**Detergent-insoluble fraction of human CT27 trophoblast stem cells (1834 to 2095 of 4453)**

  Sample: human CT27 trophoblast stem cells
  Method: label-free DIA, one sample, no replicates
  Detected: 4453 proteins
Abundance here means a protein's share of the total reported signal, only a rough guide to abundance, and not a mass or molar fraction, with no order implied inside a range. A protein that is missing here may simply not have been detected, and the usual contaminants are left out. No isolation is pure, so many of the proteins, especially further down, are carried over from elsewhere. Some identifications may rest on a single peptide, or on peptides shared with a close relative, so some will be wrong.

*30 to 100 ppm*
gene	accession	description	known_location
ABI1	Q8IZP0	Abl interactor 1	cytoplasm and nucleus
ABT1	Q9ULW3	Activator of basal transcription 1	nucleus and nucleolus
ACSL3	O95573	Fatty acid CoA ligase Acsl3	mitochondrion and peroxisome
ACTR1A	P61163	Alpha-centractin	cytoplasm and cytoskeleton
ADAM10	O14672	Disintegrin and metalloproteinase domain-containing protein 10	cell membrane and Golgi
AIF1L	Q9BQI0	Allograft inflammatory factor 1-like	cytoplasm and cytoskeleton
AIMP2	Q13155	Aminoacyl tRNA synthase complex-interacting multifunctional protein 2	cytoplasm and cytosol
AKR1B1	P15121	Aldo-keto reductase family 1 member B1	cytoplasm
ALDH2	P05091	Aldehyde dehydrogenase, mitochondrial	mitochondrion
ALKBH5	Q6P6C2	RNA demethylase ALKBH5	nucleus
ANK3	Q12955	Ankyrin-3	cytoplasm and cytoskeleton
ANLN	Q9NQW6	Anillin	nucleus and cytoplasm
ANXA11	P50995	Annexin A11	cytoplasm and melanosome
APOO	Q9BUR5	MICOS complex subunit MIC26	mitochondrion and secreted
ASH1L	Q9NR48	Histone-lysine N-methyltransferase ASH1L	nucleus and cell junction
ASNS	P08243	Asparagine synthetase [glutamine-hydrolyzing]	
ATF1	P18846	Cyclic AMP-dependent transcription factor ATF-1	nucleus
ATP13A1	Q9HD20	Endoplasmic reticulum transmembrane helix translocase	endoplasmic reticulum
ATP1B1	P05026	Sodium/potassium-transporting ATPase subunit beta-1	cell membrane and apical cell membrane
ATP5MF	P56134	ATP synthase F(0) complex subunit f, mitochondrial	mitochondrion
ATP6AP1	Q15904	V-type proton ATPase subunit S1	endoplasmic reticulum and cytoplasmic vesicle
ATP6V1C1	P21283	V-type proton ATPase subunit C 1	cytoplasmic vesicle and secretory vesicle
ATP6V1H	Q9UI12	V-type proton ATPase subunit H	cytoplasmic vesicle and clathrin-coated vesicle membrane
ATXN2	Q99700	Ataxin-2	cytoplasm
ATXN2L	Q8WWM7	Ataxin-2-like protein	membrane and cytoplasm
AUH	Q13825	Methylglutaconyl-CoA hydratase, mitochondrial	mitochondrion
B3GAT3	O94766	Galactosylgalactosylxylosylprotein 3-beta-glucuronosyltransferase 3	Golgi
BRD1	O95696	Bromodomain-containing protein 1	nucleus and chromosome
BUD13	Q9BRD0	BUD13 homolog	nucleus
CALCOCO2	Q13137	Calcium-binding and coiled-coil domain-containing protein 2	cytoplasm and perinuclear region
CALN1	Q9BXU9	Calcium-binding protein 8	Golgi and cytoplasm
CARD19	Q96LW7	Caspase recruitment domain-containing protein 19	nucleus and endoplasmic reticulum
CBR1	P16152	Carbonyl reductase [NADPH] 1	cytoplasm
CD276	Q5ZPR3	CD276 antigen	membrane
CDCA5	Q96FF9	Sororin	nucleus and chromosome
CDKAL1	Q5VV42	Threonylcarbamoyladenosine tRNA methylthiotransferase	endoplasmic reticulum
CDYL	Q9Y232	Chromodomain Y-like protein	nucleus and chromosome
CEPT1	Q9Y6K0	Choline/ethanolaminephosphotransferase 1	endoplasmic reticulum and nucleus
CHAF1B	Q13112	Chromatin assembly factor 1 subunit B	nucleus and cytoplasm
CHMP2A	O43633	Charged multivesicular body protein 2a	late endosome membrane and nucleus
CISD2	Q8N5K1	CDGSH iron-sulfur domain-containing protein 2	endoplasmic reticulum and mitochondrion
CLPB	Q9H078	Mitochondrial disaggregase	mitochondrion
CLPP	Q16740	ATP-dependent Clp protease proteolytic subunit, mitochondrial	mitochondrion
CMTM6	Q9NX76	CKLF-like MARVEL transmembrane domain-containing protein 6	cell membrane and early endosome membrane
COL4A1	P02462	Collagen alpha-1(IV) chain	secreted and extracellular space
COPB2	P35606	Coatomer subunit beta'	cytoplasm and cytosol
COPZ1	P61923	Coatomer subunit zeta-1	cytoplasm and Golgi
CSNK1A1	P48729	Casein kinase I isoform alpha	cytoplasm and cytoskeleton
CSTF3	Q12996	Cleavage stimulation factor subunit 3	nucleus
CTSC	P53634	Dipeptidyl peptidase 1	lysosome
CWC25	Q9NXE8	Pre-mRNA-splicing factor CWC25 homolog	nucleus
CYB5R3	P00387	NADH-cytochrome b5 reductase 3	endoplasmic reticulum and mitochondrion
DBNL	Q9UJU6	Drebrin-like protein	cytoplasm and cytoskeleton
DCTN2	Q13561	Dynactin subunit 2	cytoplasm and cytoskeleton
DCTPP1	Q9H773	dCTP pyrophosphatase 1	mitochondrion and nucleus
DDRGK1	Q96HY6	DDRGK domain-containing protein 1	endoplasmic reticulum
DDX31	Q9H8H2	ATP-dependent DNA helicase DDX31	nucleus and nucleolus
DIABLO	Q9NR28	Diablo IAP-binding mitochondrial protein	mitochondrion and cytoplasm
DNAJA2	O60884	DnaJ homolog subfamily A member 2	membrane
DNAJC1	Q96KC8	DnaJ homolog subfamily C member 1	endoplasmic reticulum and nucleus
DNAJC10	Q8IXB1	DnaJ homolog subfamily C member 10	endoplasmic reticulum
DNAJC2	Q99543	DnaJ homolog subfamily C member 2	nucleus and cytoplasm
DPYSL2	Q16555	Dihydropyrimidinase-related protein 2	cytoplasm and cytosol
DRG1	Q9Y295	Developmentally-regulated GTP-binding protein 1	nucleus and cytoplasm
ECHS1	P30084	Enoyl-CoA hydratase, mitochondrial	mitochondrion
EHMT2	Q96KQ7	Histone-lysine N-methyltransferase EHMT2	nucleus and chromosome
EIF4A2	Q14240	Eukaryotic initiation factor 4A-II	
ELF1	P32519	ETS-related transcription factor Elf-1	nucleus
ELOVL1	Q9BW60	Very long chain fatty acid elongase 1	endoplasmic reticulum
EMC2	Q15006	ER membrane protein complex subunit 2	endoplasmic reticulum
EMG1	Q92979	Ribosomal RNA small subunit methyltransferase NEP1	nucleus and nucleolus
ERAL1	O75616	GTPase Era, mitochondrial	mitochondrion
ERO1A	Q96HE7	ERO1-like protein alpha	endoplasmic reticulum and Golgi
ESRP2	Q9H6T0	Epithelial splicing regulatory protein 2	nucleus
ETFA	P13804	Electron transfer flavoprotein subunit alpha, mitochondrial	mitochondrion
EXOSC8	Q96B26	Exosome complex component RRP43	cytoplasm and nucleus
FAM136A	Q96C01	Protein FAM136A	
FAM169A	Q9Y6X4	Soluble lamin-associated protein of 75 kDa	nucleus
FBXO28	Q9NVF7	F-box only protein 28	chromosome and centromere
FOXK2	Q01167	Forkhead box protein K2	nucleus and cytoplasm
FSCN1	Q16658	Fascin	cytoplasm and cytosol
GEMIN5	Q8TEQ6	Gem-associated protein 5	nucleus and nucleoplasm
GIGYF2	Q6Y7W6	GRB10-interacting GYF protein 2	
GLB1	P16278	Beta-galactosidase	lysosome and cytoplasm
GLO1	Q04760	Lactoylglutathione lyase	
GOLGA2	Q08379	Golgin subfamily A member 2	Golgi and endoplasmic reticulum
GORASP2	Q9H8Y8	Golgi reassembly-stacking protein 2	Golgi and endoplasmic reticulum
GPKOW	Q92917	G-patch domain and KOW motifs-containing protein	nucleus
GPX1	P07203	Glutathione peroxidase 1	cytoplasm and mitochondrion
GTF3C4	Q9UKN8	General transcription factor 3C polypeptide 4	nucleus
GTF3C5	Q9Y5Q8	General transcription factor 3C polypeptide 5	nucleus
HAPLN1	P10915	Hyaluronan and proteoglycan link protein 1	secreted and extracellular space
HAX1	O00165	HCLS1-associated protein X-1	mitochondrion and endoplasmic reticulum
HGS	O14964	Hepatocyte growth factor-regulated tyrosine kinase substrate	cytoplasm and early endosome membrane
HMG20B	Q9P0W2	SWI/SNF-related matrix-associated actin-dependent regulator of chromatin subfamily E member 1-related	nucleus and chromosome
HPDL	Q96IR7	4-hydroxyphenylpyruvate dioxygenase-like protein	mitochondrion
HS2ST1	Q7LGA3	Heparan sulfate 2-O-sulfotransferase 1	Golgi
HSPH1	Q92598	Heat shock protein 105 kDa	cytoplasm
HTRA2	O43464	Serine protease HTRA2, mitochondrial	mitochondrion and endoplasmic reticulum
IDH1	O75874	Isocitrate dehydrogenase [NADP] cytoplasmic	cytoplasm and cytosol
ILVBL	A1L0T0	2-hydroxyacyl-CoA lyase 2	endoplasmic reticulum
INO80C	Q6PI98	INO80 complex subunit C	nucleus
IST1	P53990	IST1 homolog	cytoplasmic vesicle and cytoplasm
ITPRIPL2	Q3MIP1	Inositol 1,4,5-trisphosphate receptor-interacting protein-like 2	membrane
JADE1	Q6IE81	Protein Jade-1	nucleus and chromosome
KARS1	Q15046	Lysine--tRNA ligase	cytoplasm and cytosol
KDM5B	Q9UGL1	Lysine-specific demethylase 5B	nucleus
KLHL7	Q8IXQ5	Kelch-like protein 7	nucleus and cytoplasm
KMT2A	Q03164	Histone-lysine N-methyltransferase 2A	nucleus
KTN1	Q86UP2	Kinectin	endoplasmic reticulum
LAMC2	Q13753	Laminin subunit gamma-2	secreted and extracellular space
LARP4	Q71RC2	La-related protein 4	cytoplasm and stress granule
LARS1	Q9P2J5	Leucine--tRNA ligase, cytoplasmic	cytoplasm
LCK	P06239	Tyrosine-protein kinase Lck	cell membrane and cytoplasm
LDLR	P01130	Low-density lipoprotein receptor	cell membrane and membrane
LNPK	Q9C0E8	Endoplasmic reticulum junction formation protein lunapark	endoplasmic reticulum
LRCH4	O75427	Leucine-rich repeat and calponin homology domain-containing protein 4	cell membrane
LSM7	Q9UK45	U6 snRNA-associated Sm-like protein LSm7	nucleus
LYPLA2	O95372	Acyl-protein thioesterase 2	cytoplasm
MAN2A1	Q16706	Alpha-mannosidase 2	Golgi
MCM4	P33991	DNA replication licensing factor MCM4	nucleus and chromosome
MCM7	P33993	DNA replication licensing factor MCM7	nucleus and chromosome
MPP7	Q5T2T1	MAGUK p55 subfamily member 7	membrane and lateral cell membrane
MRPL1	Q9BYD6	Large ribosomal subunit protein uL1m	mitochondrion
MRPL18	Q9H0U6	Large ribosomal subunit protein uL18m	mitochondrion
MRPL38	Q96DV4	Large ribosomal subunit protein mL38	mitochondrion
MRPL57	Q9BQC6	Large ribosomal subunit protein mL63	mitochondrion
MRPS35	P82673	Small ribosomal subunit protein mS35	mitochondrion
MRPS7	Q9Y2R9	Small ribosomal subunit protein uS7m	mitochondrion
MVK	Q03426	Mevalonate kinase	cytoplasm and peroxisome
MVP	Q14764	Major vault protein	cytoplasm and nucleus
MYH14	Q7Z406	Myosin-14	
MYO3B	Q8WXR4	Myosin-IIIb	cytoplasm and cytoskeleton
NASP	P49321	Nuclear autoantigenic sperm protein	cytoplasm and nucleus
NCBP2	P52298	Nuclear cap-binding protein subunit 2	nucleus and cytoplasm
NCKAP1	Q9Y2A7	Nck-associated protein 1	cell membrane and cell projection
NCOA4	Q13772	Nuclear receptor coactivator 4	cytoplasmic vesicle and autophagosome
NDC1	Q9BTX1	Nucleoporin NDC1	nucleus and nuclear pore complex
NDUFB6	O95139	NADH dehydrogenase [ubiquinone] 1 beta subcomplex subunit 6	mitochondrion
NECTIN2	Q92692	Nectin-2	cell membrane
NFS1	Q9Y697	Cysteine desulfurase	mitochondrion and cytoplasm
NFYC	Q13952	Nuclear transcription factor Y subunit gamma	nucleus
NIPSNAP1	Q9BPW8	Protein NipSnap homolog 1	mitochondrion
NLRP2	Q9NX02	NACHT, LRR and PYD domains-containing protein 2	cytoplasm
NME2	P22392	Nucleoside diphosphate kinase B	cytoplasm and cell projection
NOA1	Q8NC60	Nitric oxide-associated protein 1	mitochondrion
NPC2	P61916	NPC intracellular cholesterol transporter 2	secreted and endoplasmic reticulum
NR2F2	P24468	COUP transcription factor 2	nucleus
NR6A1	Q15406	Nuclear receptor subfamily 6 group A member 1	nucleus
NSD1	Q96L73	Histone-lysine N-methyltransferase, H3 lysine-36 specific	nucleus and chromosome
NSFL1C	Q9UNZ2	NSFL1 cofactor p47	nucleus and Golgi
NSUN4	Q96CB9	5-cytosine rRNA methyltransferase NSUN4	mitochondrion
NSUN5	Q96P11	28S rRNA (cytosine-C(5))-methyltransferase	nucleus and nucleolus
NUSAP1	Q9BXS6	Nucleolar and spindle-associated protein 1	cytoplasm and nucleus
OSBPL8	Q9BZF1	Oxysterol-binding protein-related protein 8	endoplasmic reticulum and nucleus
OSTF1	Q92882	Osteoclast-stimulating factor 1	cytoplasm
PAK1IP1	Q9NWT1	p21-activated protein kinase-interacting protein 1	nucleus and nucleolus
PDLIM3	Q53GG5	PDZ and LIM domain protein 3	cytoplasm and myofibril
PDLIM5	Q96HC4	PDZ and LIM domain protein 5	postsynaptic density and presynapse
PFKP	Q01813	ATP-dependent 6-phosphofructokinase, platelet type	cytoplasm
PHLDB2	Q86SQ0	Pleckstrin homology-like domain family B member 2	cytoplasm and cell cortex
PIGG	Q5H8A4	GPI ethanolamine phosphate transferase 2, catalytic subunit	endoplasmic reticulum
PIN1	Q13526	Peptidyl-prolyl cis-trans isomerase NIMA-interacting 1	nucleus and cytoplasm
PKP4	Q99569	Plakophilin-4	cell junction and desmosome
PLIN3	O60664	Perilipin-3	lipid droplet and endosome membrane
PNPT1	Q8TCS8	Polyribonucleotide nucleotidyltransferase 1, mitochondrial	cytoplasm and mitochondrion
POLD1	P28340	DNA polymerase delta catalytic subunit	nucleus
POLR2B	P30876	DNA-directed RNA polymerase II subunit RPB2	nucleus
POLR3A	O14802	DNA-directed RNA polymerase III subunit RPC1	nucleus and cytoplasm
POP1	Q99575	Ribonucleases P/MRP protein subunit POP1	nucleus and nucleolus
PPIL4	Q8WUA2	Peptidyl-prolyl cis-trans isomerase-like 4	nucleus
PREB	Q9HCU5	Guanine nucleotide-exchange factor SEC12	endoplasmic reticulum and nucleus
PRKCD	Q05655	Protein kinase C delta type	cytoplasm and perinuclear region
PRKRA	O75569	Interferon-inducible double-stranded RNA-dependent protein kinase activator A	cytoplasm and perinuclear region
PRPF31	Q8WWY3	U4/U6 small nuclear ribonucleoprotein Prp31	nucleus and cajal body
PSMD7	P51665	26S proteasome non-ATPase regulatory subunit 7	
PTMS	P20962	Parathymosin	
PTPN1	P18031	Tyrosine-protein phosphatase non-receptor type 1	endoplasmic reticulum
PUM1	Q14671	Pumilio homolog 1	cytoplasm and p-body
PUS1	Q9Y606	Pseudouridylate synthase 1 homolog	mitochondrion and nucleus
PWP1	Q13610	Periodic tryptophan protein 1 homolog	nucleus and nucleolus
Q6ZSR9	Q6ZSR9	Uncharacterized protein FLJ45252	
RAB5A	P20339	Ras-related protein Rab-5A	cell membrane and early endosome membrane
RAB8B	Q92930	Ras-related protein Rab-8B	cell membrane and cytoplasmic vesicle
RAC2	P15153	Ras-related C3 botulinum toxin substrate 2	cytoplasm
RANGAP1	P46060	Ran GTPase-activating protein 1	cytoplasm and nucleus
RBBP6	Q7Z6E9	E3 ubiquitin-protein ligase RBBP6	nucleus and nucleolus
RBM15B	Q8NDT2	Putative RNA-binding protein 15B	nucleus and nucleoplasm
RBM45	Q8IUH3	RNA-binding protein 45	cytoplasm and nucleus
RBMS2	Q15434	RNA-binding motif, single-stranded-interacting protein 2	nucleus
RBMX2	Q9Y388	RNA-binding motif protein, X-linked 2	nucleus
RCC2	Q9P258	Protein RCC2	nucleus and nucleolus
REXO2	Q9Y3B8	Oligoribonuclease, mitochondrial	mitochondrion and cytoplasm
RFC4	P35249	Replication factor C subunit 4	nucleus
RFX1	P22670	MHC class II regulatory factor RFX1	nucleus
RHOA	P61586	Transforming protein RhoA	cell membrane and cytoplasm
RHOT2	Q8IXI1	Mitochondrial Rho GTPase 2	mitochondrion
RSRC2	Q7L4I2	Arginine/serine-rich coiled-coil protein 2	
S100A11	P31949	Protein S100-A11	cytoplasm and nucleus
SARS2	Q9NP81	Serine--tRNA ligase, mitochondrial	mitochondrion
SEC23B	Q15437	Protein transport protein Sec23B	cytoplasmic vesicle and copii-coated vesicle membrane
SEC63	Q9UGP8	Translocation protein SEC63 homolog	endoplasmic reticulum
SELENOH	Q8IZQ5	Selenoprotein H	
SEMA6A	Q9H2E6	Semaphorin-6A	cell membrane
SENP3	Q9H4L4	Sentrin-specific protease 3	nucleus and nucleolus
SENP7	Q9BQF6	Sentrin-specific protease 7	cytoplasm
SH2D4A	Q9H788	SH2 domain-containing protein 4A	cytoplasm
SH3GL1	Q99961	Endophilin-A2	cytoplasm and early endosome membrane
SH3KBP1	Q96B97	SH3 domain-containing kinase-binding protein 1	cytoplasm and cytoskeleton
SHTN1	A0MZ66	Shootin-1	perikaryon and cell projection
SLC16A1	P53985	Monocarboxylate transporter 1	cell membrane and basolateral cell membrane
SMC2	O95347	Structural maintenance of chromosomes protein 2	nucleus and cytoplasm
SNRNP48	Q6IEG0	U11/U12 small nuclear ribonucleoprotein 48 kDa protein	nucleus
SNRPD3	P62318	Small nuclear ribonucleoprotein Sm D3	cytoplasm and cytosol
SNX27	Q96L92	Sorting nexin-27	early endosome membrane and cytoplasm
SP6	Q3SY56	Transcription factor Sp6	nucleus
SPEN	Q96T58	Msx2-interacting protein	nucleus
SPPL2A	Q8TCT8	Signal peptide peptidase-like 2A	late endosome membrane and lysosome
SRCAP	Q6ZRS2	Helicase SRCAP	nucleus
SRM	P19623	Spermidine synthase	
SRP54	P61011	Signal recognition particle subunit SRP54	nucleus and cytoplasm
SRPK2	P78362	SRSF protein kinase 2	cytoplasm and nucleus
ST13	P50502	Hsc70-interacting protein	cytoplasm
STK10	O94804	Serine/threonine-protein kinase 10	cell membrane
STK26	Q9P289	Serine/threonine-protein kinase 26	cytoplasm and Golgi
STON2	Q8WXE9	Stonin-2	cytoplasm and membrane
STUB1	Q9UNE7	E3 ubiquitin-protein ligase CHIP	cytoplasm and nucleus
SUCLG1	P53597	Succinate--CoA ligase [ADP/GDP-forming] subunit alpha, mitochondrial	mitochondrion
SUPT6H	Q7KZ85	Transcription elongation factor SPT6	nucleus
SUV39H1	O43463	Histone-lysine N-methyltransferase SUV39H1	nucleus and nucleoplasm
SWAP70	Q9UH65	Switch-associated protein 70	cytoplasm and cell membrane
TACC1	O75410	Transforming acidic coiled-coil-containing protein 1	cytoplasm and nucleus
TAF3	Q5VWG9	Transcription initiation factor TFIID subunit 3	nucleus
TAF6	P49848	Transcription initiation factor TFIID subunit 6	nucleus
TAF9	Q16594	Transcription initiation factor TFIID subunit 9	nucleus
TASOR2	Q5VWN6	Protein TASOR 2	
TBL2	Q9Y4P3	Transducin beta-like protein 2	
TFB2M	Q9H5Q4	Dimethyladenosine transferase 2, mitochondrial	mitochondrion
TFCP2	Q12800	Alpha-globin transcription factor CP2	nucleus
TMEM126A	Q9H061	Transmembrane protein 126A	mitochondrion
TMEM205	Q6UW68	Transmembrane protein 205	membrane
TNKS1BP1	Q9C0C2	182 kDa tankyrase-1-binding protein	nucleus and cytoplasm
TOM1	O60784	Target of Myb1 membrane trafficking protein	cytoplasm and endosome membrane
TOMM34	Q15785	Mitochondrial import receptor subunit TOM34	cytoplasm and mitochondrion
TPD52	P55327	Tumor protein D52	
TPD52L2	O43399	Tumor protein D54	
TSFM	P43897	Elongation factor Ts, mitochondrial	mitochondrion
TXNDC12	O95881	Thioredoxin domain-containing protein 12	endoplasmic reticulum
UBAP2	Q5T6F2	Ubiquitin-associated protein 2	nucleus and chromosome
UBE2L3	P68036	Ubiquitin-conjugating enzyme E2 L3	nucleus and cytoplasm
UNC13B	O14795	Protein unc-13 homolog B	cytoplasm and membrane
UPF1	Q92900	Regulator of nonsense transcripts 1	cytoplasm and p-body
USP48	Q86UV5	Ubiquitin carboxyl-terminal hydrolase 48	cytoplasm and nucleus
VPS72	Q15906	Vacuolar protein sorting-associated protein 72 homolog	nucleus
WARS1	P23381	Tryptophan--tRNA ligase, cytoplasmic	cytoplasm
WASF2	Q9Y6W5	Actin-binding protein WASF2	cytoplasm and cytoskeleton
WBP4	O75554	WW domain-binding protein 4	nucleus
YWHAE	P62258	14-3-3 protein epsilon	nucleus and cytoplasm
YWHAQ	P27348	14-3-3 protein theta	cytoplasm
ZNF512	Q96ME7	Zinc finger protein 512	nucleus
ZNF581	Q9P0T4	Zinc finger protein 581	nucleus
ZNF830	Q96NB3	Zinc finger protein 830	nucleus and chromosome